GLDC, Glycine cleavage system P protein in Sus scrofa

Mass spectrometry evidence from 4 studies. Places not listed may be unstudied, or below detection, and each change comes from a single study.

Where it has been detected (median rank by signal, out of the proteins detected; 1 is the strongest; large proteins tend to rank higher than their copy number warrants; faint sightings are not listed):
- liver  rank 580 of 3700 (2 studies, 310 to 840)
- granulosa cells  rank 1200 of 3100 (1 study)
- anterior pituitary cells  rank 2300 of 6400 (1 study)